Peripherin (PRPH) in Bos taurus

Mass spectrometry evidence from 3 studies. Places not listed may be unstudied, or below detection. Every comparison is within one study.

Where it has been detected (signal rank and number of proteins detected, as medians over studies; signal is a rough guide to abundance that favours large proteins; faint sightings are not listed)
myoblasts  no. 2100 of 4800 (1 study)
arcuate nucleus  no. 2900 of 4300 (1 study)

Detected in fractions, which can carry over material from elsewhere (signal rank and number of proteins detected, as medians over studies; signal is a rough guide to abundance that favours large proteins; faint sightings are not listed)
ovarian medulla, decellularized extracellular matrix  no. 250 of 2200 (1 study)
ovarian cortex, decellularized extracellular matrix  no. 530 of 1900 (1 study)

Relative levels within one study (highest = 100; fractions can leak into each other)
ovarian medulla decellularized extracellular matrix 100, ovarian cortex decellularized extracellular matrix 36, oviduct decellularized extracellular matrix 21, endometrium decellularized extracellular matrix 19

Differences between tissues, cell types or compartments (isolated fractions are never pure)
Bos taurus decellularized extracellular matrix | ovarian cortex vs ovarian medulla | 2.8× lower (n=10)